== swsn-9, SWI/SNF nucleosome remodeling complex component in Caenorhabditis elegans [A5JYT2] ==

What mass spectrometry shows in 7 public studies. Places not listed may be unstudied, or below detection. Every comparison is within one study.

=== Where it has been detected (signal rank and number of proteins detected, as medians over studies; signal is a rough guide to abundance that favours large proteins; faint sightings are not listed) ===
whole organism [rank 2400 of 5200 (2 studies, 1800 to 3000)]
whole animal [rank 3300 of 5500 (2 studies, 3100 to 3400)]

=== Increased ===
ufd-3 mutant vs wild type — whole Caenorhabditis elegans worms — 1.9-fold (n=3)
day 5 vs day 1 of adulthood, wild type — whole adult C. elegans worms — 1.8-fold (n=4)
ncl-1 RNAi vs control RNAi at adult day 2 — whole adult Caenorhabditis elegans worms fed E. coli HT115 — 1.8-fold (n=5)
adult day 12 vs adult day 2, both control RNAi — whole adult Caenorhabditis elegans worms fed E. coli HT115 — 2.4-fold (n=5)
cisplatin (300 ug/ml, 6 h) vs untreated, in sek-1 mutants — 1-day-old adult Caenorhabditis elegans sek-1 mutant worms — 1.4-fold (n=4)

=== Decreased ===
tif-1A RNAi vs control RNAi at adult day 12 — whole adult Caenorhabditis elegans worms fed E. coli HT115 — 1.5-fold (n=5)